# Proteome of EMT6 mammary carcinoma tumors grown in syngeneic mice (rows 1–231 of 10201)

EMT6 is a mammary carcinoma line from BALB/c mice. Implanted into immunocompetent BALB/c hosts, it forms tumors that mix cancer cells with host stroma, vessels and immune cells. Whole tumors were lysed and measured by data-independent acquisition mass spectrometry, within a panel of syngeneic models used to study immunotherapy response.

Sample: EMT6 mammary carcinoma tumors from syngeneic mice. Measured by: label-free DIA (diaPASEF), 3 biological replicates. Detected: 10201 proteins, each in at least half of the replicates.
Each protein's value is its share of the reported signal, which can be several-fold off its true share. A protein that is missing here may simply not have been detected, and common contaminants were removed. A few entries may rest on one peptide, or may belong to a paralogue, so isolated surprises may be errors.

| gene | name | abundance (%) | detected in |
| --- | --- | --- | --- |
| Acta2 | Actin, aortic smooth muscle | 2.9 | 3/3 |
| Hspa1b | Heat shock 70 kDa protein 1B | 1.9 | 3/3 |
| Alb | Albumin | 1.6 | 3/3 |
| H4c1 | Histone H4 | 1.2 | 3/3 |
| Actb | Actin, cytoplasmic 1 | 0.99 | 3/3 |
| Vim | Vimentin | 0.94 | 3/3 |
| Anxa5 | Annexin A5 | 0.86 | 3/3 |
| Lgals1 | Galectin-1 | 0.77 | 3/3 |
| Hbb-b1 | Hemoglobin subunit beta-1 | 0.68 | 3/3 |
| Gapdh | Glyceraldehyde-3-phosphate dehydrogenase | 0.67 | 3/3 |
| Hist1h2af | Histone H2A type 1-F | 0.64 | 3/3 |
| Hba | Hemoglobin subunit alpha | 0.62 | 3/3 |
| Tubb4b | Tubulin beta-4B chain | 0.59 | 3/3 |
| Rps27a | Ubiquitin-ribosomal protein eS31 fusion protein | 0.59 | 3/3 |
| Tpm3 | Tropomyosin alpha-3 chain | 0.56 | 3/3 |
| Tuba1b | Tubulin alpha-1B chain | 0.48 | 3/3 |
| Pdia3 | Protein disulfide-isomerase A3 | 0.48 | 3/3 |
| Mif | Macrophage migration inhibitory factor | 0.47 | 3/3 |
| Anxa2 | Annexin A2 | 0.47 | 3/3 |
| Hsp90ab1 | Heat shock protein HSP 90-beta | 0.43 | 3/3 |
| Atp5f1b | ATP synthase F(1) complex catalytic subunit beta, mitochondrial | 0.42 | 3/3 |
| Hsp90b1 | Endoplasmin | 0.4 | 3/3 |
| Mdh2 | Malate dehydrogenase, mitochondrial | 0.38 | 3/3 |
| Hspa8 | Heat shock cognate 71 kDa protein | 0.38 | 3/3 |
| H3c2 | Histone H3.2 | 0.37 | 3/3 |
| Anxa1 | Annexin A1 | 0.36 | 3/3 |
| Pkm | Pyruvate kinase PKM | 0.36 | 3/3 |
| Tf | Serotransferrin | 0.35 | 3/3 |
| Eef1a1 | Elongation factor 1-alpha 1 | 0.35 | 3/3 |
| Rpl4 | Large ribosomal subunit protein uL4 | 0.32 | 3/3 |
| Actn1 | Alpha-actinin-1 | 0.32 | 3/3 |
| Pgk1 | Phosphoglycerate kinase 1 | 0.3 | 3/3 |
| Calr | Calreticulin | 0.3 | 3/3 |
| Cfl1 | Cofilin-1 | 0.3 | 3/3 |
| Ppia | Peptidyl-prolyl cis-trans isomerase A | 0.29 | 3/3 |
| Myl6 | Myosin light polypeptide 6 | 0.28 | 3/3 |
| Aldoa | Fructose-bisphosphate aldolase A | 0.28 | 3/3 |
| Tubb2a | Tubulin beta-2A chain | 0.28 | 3/3 |
| Ldha | L-lactate dehydrogenase A chain | 0.27 | 3/3 |
| Myh9 | Myosin-9 | 0.26 | 3/3 |
| Atp5f1a | ATP synthase F(1) complex subunit alpha, mitochondrial | 0.26 | 3/3 |
| Rack1 | Small ribosomal subunit protein RACK1 | 0.25 | 3/3 |
| Serpina1b | Alpha-1-antitrypsin 1-2 | 0.24 | 3/3 |
| Slc25a3 | Solute carrier family 25 member 3 | 0.24 | 3/3 |
| S100a6 | Protein S100-A6 | 0.23 | 3/3 |
| Hspa5 | Endoplasmic reticulum chaperone BiP | 0.23 | 3/3 |
| Rps9 | Small ribosomal subunit protein uS4 | 0.23 | 3/3 |
| H2-D1 | H-2 class I histocompatibility antigen, D-D alpha chain | 0.22 | 3/3 |
| Pdia6 | Protein disulfide-isomerase A6 | 0.22 | 3/3 |
| Ftl1 | Ferritin light chain 1 | 0.22 | 3/3 |
| Lmna | Prelamin-A/C | 0.22 | 3/3 |
| Hspa2 | Heat shock-related 70 kDa protein 2 | 0.21 | 3/3 |
| Serpinh1 | Serpin H1 | 0.21 | 3/3 |
| H2bc7 | Histone H2B type 1-F/J/L | 0.2 | 3/3 |
| Ngp | Neutrophilic granule protein | 0.2 | 3/3 |
| Pgam1 | Phosphoglycerate mutase 1 | 0.2 | 3/3 |
| Rps3 | Small ribosomal subunit protein uS3 | 0.2 | 3/3 |
| Fn1 | Fibronectin | 0.2 | 3/3 |
| Rplp0 | Large ribosomal subunit protein uL10 | 0.2 | 3/3 |
| Ywhaz | 14-3-3 protein zeta/delta | 0.2 | 3/3 |
| Slc25a5 | ADP/ATP translocase 2 | 0.2 | 3/3 |
| Esd | S-formylglutathione hydrolase | 0.2 | 3/3 |
| Rpl30 | Large ribosomal subunit protein eL30 | 0.2 | 3/3 |
| Eef2 | Elongation factor 2 | 0.2 | 3/3 |
| Rdx | Radixin | 0.2 | 3/3 |
| Apoa1 | Apolipoprotein A-I | 0.19 | 3/3 |
| S100a10 | Protein S100-A10 | 0.19 | 3/3 |
| Rpl7 | Large ribosomal subunit protein uL30 | 0.19 | 3/3 |
| Hnrnpk | Heterogeneous nuclear ribonucleoprotein K | 0.19 | 3/3 |
| Myl12b | Myosin regulatory light chain 12B | 0.19 | 3/3 |
| Pfn1 | Profilin-1 | 0.19 | 3/3 |
| Flna | Filamin-A | 0.19 | 3/3 |
| Capg | Macrophage-capping protein | 0.19 | 3/3 |
| Ppib | Peptidyl-prolyl cis-trans isomerase B | 0.19 | 3/3 |
| Aldh2 | Aldehyde dehydrogenase, mitochondrial | 0.18 | 3/3 |
| Rpl18 | Large ribosomal subunit protein eL18 | 0.18 | 3/3 |
| Rpsa | Small ribosomal subunit protein uS2 | 0.18 | 3/3 |
| Gnb1 | Guanine nucleotide-binding protein G(I)/G(S)/G(T) subunit beta-1 | 0.18 | 3/3 |
| Anxa3 | Annexin A3 | 0.18 | 3/3 |
| Rps25 | Small ribosomal subunit protein eS25 | 0.18 | 3/3 |
| Hspe1 | 10 kDa heat shock protein, mitochondrial | 0.18 | 3/3 |
| Rps6 | Small ribosomal subunit protein eS6 | 0.17 | 3/3 |
| Ywhab | 14-3-3 protein beta/alpha | 0.17 | 3/3 |
| Rps8 | Small ribosomal subunit protein eS8 | 0.17 | 3/3 |
| Vdac2 | Non-selective voltage-gated ion channel VDAC2 | 0.17 | 3/3 |
| Hpx | Hemopexin | 0.17 | 3/3 |
| Hspa9 | Stress-70 protein, mitochondrial | 0.16 | 3/3 |
| S100a9 | Protein S100-A9 | 0.16 | 3/3 |
| Ddx17 | Probable ATP-dependent RNA helicase DDX17 | 0.16 | 3/3 |
| Rpl27a | Large ribosomal subunit protein uL15 | 0.16 | 3/3 |
| Cs | Citrate synthase, mitochondrial | 0.16 | 3/3 |
| Rps16 | Small ribosomal subunit protein uS9 | 0.15 | 3/3 |
| Tpm4 | Tropomyosin alpha-4 chain | 0.15 | 3/3 |
| Rpl8 | Large ribosomal subunit protein uL2 | 0.15 | 3/3 |
| Kif5b | Kinesin-1 heavy chain | 0.15 | 3/3 |
| Hnrnpa2b1 | Heterogeneous nuclear ribonucleoproteins A2/B1 | 0.15 | 3/3 |
| Hspd1 | 60 kDa heat shock protein, mitochondrial | 0.15 | 3/3 |
| Rplp2 | Large ribosomal subunit protein P2 | 0.15 | 3/3 |
| P4hb | Protein disulfide-isomerase | 0.14 | 3/3 |
| Rpl6 | Large ribosomal subunit protein eL6 | 0.14 | 3/3 |
| Phb1 | Prohibitin 1 | 0.14 | 3/3 |
| Hnrnpu | Heterogeneous nuclear ribonucleoprotein U | 0.14 | 3/3 |
| Tpm1 | Tropomyosin alpha-1 chain | 0.14 | 3/3 |
| Rpl11 | Large ribosomal subunit protein uL5 | 0.14 | 3/3 |
| Gnai2 | Guanine nucleotide-binding protein G(i) subunit alpha-2 | 0.14 | 3/3 |
| Rpl31 | Large ribosomal subunit protein eL31 | 0.14 | 3/3 |
| Pebp1 | Phosphatidylethanolamine-binding protein 1 | 0.14 | 3/3 |
| Rpl10 | Large ribosomal subunit protein uL16 | 0.14 | 3/3 |
| Ddost | Dolichyl-diphosphooligosaccharide--protein glycosyltransferase 48 kDa subunit | 0.14 | 3/3 |
| Got2 | Aspartate aminotransferase, mitochondrial | 0.14 | 3/3 |
| Cpne8 | Copine-8 | 0.14 | 3/3 |
| Tpm2 | Tropomyosin beta chain | 0.14 | 3/3 |
| Bsg | Basigin | 0.14 | 3/3 |
| Hnrnph1 | Heterogeneous nuclear ribonucleoprotein H | 0.14 | 3/3 |
| Eno1 | Alpha-enolase | 0.14 | 3/3 |
| Lcp1 | Plastin-2 | 0.14 | 3/3 |
| Eef1g | Elongation factor 1-gamma | 0.14 | 3/3 |
| Rps5 | Small ribosomal subunit protein uS7 | 0.14 | 3/3 |
| Rap1a | Ras-related protein Rap-1A | 0.14 | 3/3 |
| Fth1 | Ferritin heavy chain | 0.13 | 3/3 |
| Pabpc1 | Polyadenylate-binding protein 1 | 0.13 | 3/3 |
| Ncl | Nucleolin | 0.13 | 3/3 |
| Tpi1 | Triosephosphate isomerase | 0.13 | 3/3 |
| Serpina3k | Serine protease inhibitor A3K | 0.13 | 3/3 |
| Flnc | Filamin-C | 0.13 | 3/3 |
| Ran | GTP-binding nuclear protein Ran | 0.13 | 3/3 |
| Hnrnpa3 | Heterogeneous nuclear ribonucleoprotein A3 | 0.13 | 3/3 |
| Pcbp2 | Poly(rC)-binding protein 2 | 0.13 | 3/3 |
| Slc25a4 | ADP/ATP translocase 1 | 0.13 | 3/3 |
| Anxa4 | Annexin A4 | 0.13 | 3/3 |
| Gsn | Gelsolin | 0.13 | 3/3 |
| Txn | Thioredoxin | 0.13 | 3/3 |
| Cct3 | T-complex protein 1 subunit gamma | 0.13 | 3/3 |
| Phb2 | Prohibitin-2 | 0.13 | 3/3 |
| Rpl18a | Large ribosomal subunit protein eL20 | 0.13 | 3/3 |
| Ywhaq | 14-3-3 protein theta | 0.13 | 3/3 |
| Ptbp1 | Polypyrimidine tract-binding protein 1 | 0.13 | 3/3 |
| Rpl19 | Large ribosomal subunit protein eL19 | 0.13 | 3/3 |
| Cltc | Clathrin heavy chain 1 | 0.13 | 3/3 |
| Rtn4 | Reticulon-4 | 0.12 | 3/3 |
| Rps3a | Small ribosomal subunit protein eS1 | 0.12 | 3/3 |
| Rps12 | Small ribosomal subunit protein eS12 | 0.12 | 3/3 |
| Srsf1 | Serine/arginine-rich splicing factor 1 | 0.12 | 3/3 |
| Hsp90aa1 | Heat shock protein HSP 90-alpha | 0.12 | 3/3 |
| Col12a1 | Collagen alpha-1(XII) chain | 0.12 | 3/3 |
| Vcp | Transitional endoplasmic reticulum ATPase | 0.12 | 3/3 |
| Ywhae | 14-3-3 protein epsilon | 0.12 | 3/3 |
| Calu | Calumenin | 0.12 | 3/3 |
| Plec | Plectin | 0.12 | 3/3 |
| Tubb5 | Tubulin beta-5 chain | 0.12 | 3/3 |
| Eef1d | Elongation factor 1-delta | 0.12 | 3/3 |
| Vdac1 | Non-selective voltage-gated ion channel VDAC1 | 0.12 | 3/3 |
| Myh10 | Myosin-10 | 0.12 | 3/3 |
| Rps14 | Small ribosomal subunit protein uS11 | 0.12 | 3/3 |
| Thbs1 | Thrombospondin-1 | 0.12 | 3/3 |
| Eif4a1 | Eukaryotic initiation factor 4A-I | 0.12 | 3/3 |
| Rpl14 | Large ribosomal subunit protein eL14 | 0.11 | 3/3 |
| Rps18 | Small ribosomal subunit protein uS13 | 0.11 | 3/3 |
| Arpc4 | Actin-related protein 2/3 complex subunit 4 | 0.11 | 3/3 |
| Psme1 | Proteasome activator complex subunit 1 | 0.11 | 3/3 |
| Rps4x | Small ribosomal subunit protein eS4 | 0.11 | 3/3 |
| Prdx5 | Peroxiredoxin-5, mitochondrial | 0.11 | 3/3 |
| Nme2 | Nucleoside diphosphate kinase B | 0.11 | 3/3 |
| Rps7 | Small ribosomal subunit protein eS7 | 0.11 | 3/3 |
| Rpn1 | Dolichyl-diphosphooligosaccharide--protein glycosyltransferase subunit 1 | 0.11 | 3/3 |
| Rab7a | Ras-related protein Rab-7a | 0.11 | 3/3 |
| Rpl13a | Large ribosomal subunit protein uL13 | 0.11 | 3/3 |
| Rpl13 | Large ribosomal subunit protein eL13 | 0.11 | 3/3 |
| Rpl23a | Large ribosomal subunit protein uL23 | 0.11 | 3/3 |
| Tcp1 | T-complex protein 1 subunit alpha | 0.11 | 3/3 |
| Rpl28 | Large ribosomal subunit protein eL28 | 0.11 | 3/3 |
| Arf1 | ADP-ribosylation factor 1 | 0.11 | 3/3 |
| Actr3 | Actin-related protein 3 | 0.11 | 3/3 |
| Anxa6 | Annexin A6 | 0.11 | 3/3 |
| Rpn2 | Dolichyl-diphosphooligosaccharide--protein glycosyltransferase subunit 2 | 0.1 | 3/3 |
| Cox4i1 | Cytochrome c oxidase subunit 4 isoform 1, mitochondrial | 0.1 | 3/3 |
| Tagln2 | Transgelin-2 | 0.1 | 3/3 |
| Pcbp1 | Poly(rC)-binding protein 1 | 0.1 | 3/3 |
| Arhgdia | Rho GDP-dissociation inhibitor 1 | 0.1 | 3/3 |
| Prdx2 | Peroxiredoxin-2 | 0.1 | 3/3 |
| Canx | Calnexin | 0.1 | 3/3 |
| Tbr1 | T-box brain protein 1 | 0.1 | 3/3 |
| Tapbp | Tapasin | 0.1 | 3/3 |
| Lrrc59 | Leucine-rich repeat-containing protein 59 | 0.1 | 3/3 |
| Ganab | Neutral alpha-glucosidase AB | 0.1 | 3/3 |
| Prdx1 | Peroxiredoxin-1 | 0.099 | 3/3 |
| Cct8 | T-complex protein 1 subunit theta | 0.098 | 3/3 |
| Hnrnpl | Heterogeneous nuclear ribonucleoprotein L | 0.097 | 3/3 |
| Msn | Moesin | 0.096 | 3/3 |
| Tnfrsf11b | Tumor necrosis factor receptor superfamily member 11B | 0.096 | 2/3 |
| Rpl15 | Large ribosomal subunit protein eL15 | 0.096 | 3/3 |
| Clic1 | Chloride intracellular channel protein 1 | 0.096 | 3/3 |
| Dad1 | Dolichyl-diphosphooligosaccharide--protein glycosyltransferase subunit DAD1 | 0.096 | 3/3 |
| Cep112 | Centrosomal protein of 112 kDa | 0.095 | 3/3 |
| Rpl7a | Large ribosomal subunit protein eL8 | 0.095 | 3/3 |
| Rpl17 | Large ribosomal subunit protein uL22 | 0.095 | 3/3 |
| Fbln2 | Fibulin-2 | 0.093 | 3/3 |
| Flnb | Filamin-B | 0.092 | 3/3 |
| Rps21 | Small ribosomal subunit protein eS21 | 0.091 | 3/3 |
| Rps19 | Small ribosomal subunit protein eS19 | 0.091 | 3/3 |
| Fscn1 | Fascin | 0.091 | 3/3 |
| Gsto1 | Glutathione S-transferase omega-1 | 0.091 | 3/3 |
| Gpi | Glucose-6-phosphate isomerase | 0.09 | 3/3 |
| Hnrnpab | Heterogeneous nuclear ribonucleoprotein A/B | 0.09 | 3/3 |
| Rps2 | Small ribosomal subunit protein uS5 | 0.09 | 3/3 |
| H1-3 | Histone H1.3 | 0.09 | 3/3 |
| Rpl23 | Large ribosomal subunit protein uL14 | 0.09 | 3/3 |
| S100a4 | Protein S100-A4 | 0.09 | 3/3 |
| Fgb | Fibrinogen beta chain | 0.089 | 3/3 |
| Cct7 | T-complex protein 1 subunit eta | 0.089 | 3/3 |
| Myh11 | Myosin-11 | 0.088 | 3/3 |
| Atp5f1d | ATP synthase F(1) complex subunit delta, mitochondrial | 0.088 | 3/3 |
| Ssr4 | Translocon-associated protein subunit delta | 0.086 | 3/3 |
| Phgdh | D-3-phosphoglycerate dehydrogenase | 0.086 | 3/3 |
| Eef1b | Elongation factor 1-beta | 0.086 | 3/3 |
| Ywhah | 14-3-3 protein eta | 0.085 | 3/3 |
| C3 | Complement C3 | 0.085 | 3/3 |
| Rpl5 | Large ribosomal subunit protein uL18 | 0.085 | 3/3 |
| Stip1 | Stress-induced-phosphoprotein 1 | 0.085 | 3/3 |
| Tmed10 | Transmembrane emp24 domain-containing protein 10 | 0.085 | 3/3 |
| Serpina3n | Serine protease inhibitor A3N | 0.084 | 3/3 |
| Ywhag | 14-3-3 protein gamma | 0.084 | 3/3 |
| Rps13 | Small ribosomal subunit protein uS15 | 0.083 | 3/3 |
| Mtco2 | Cytochrome c oxidase subunit 2 | 0.083 | 3/3 |
| Rpl3 | Large ribosomal subunit protein uL3 | 0.083 | 3/3 |
| Hnrnpc | Heterogeneous nuclear ribonucleoproteins C1/C2 | 0.082 | 3/3 |
| Vdac3 | Non-selective voltage-gated ion channel VDAC3 | 0.082 | 3/3 |
| Nap1l1 | Nucleosome assembly protein 1-like 1 | 0.081 | 3/3 |
| Rhoc | Rho-related GTP-binding protein RhoC | 0.081 | 3/3 |
| Ddx39b | Spliceosome RNA helicase Ddx39b | 0.08 | 3/3 |
| Npm1 | Nucleophosmin | 0.08 | 3/3 |

Blood proteins are prominent, including albumin, both haemoglobin chains, serotransferrin and alpha-1-antitrypsin, so blood makes a sizeable contribution to this material. The MHC class I chain detected is the D-d allele, which matches the H-2d haplotype of BALB/c mice. Because actin isoforms share most peptides, the top smooth-muscle actin entry may largely reflect total actin.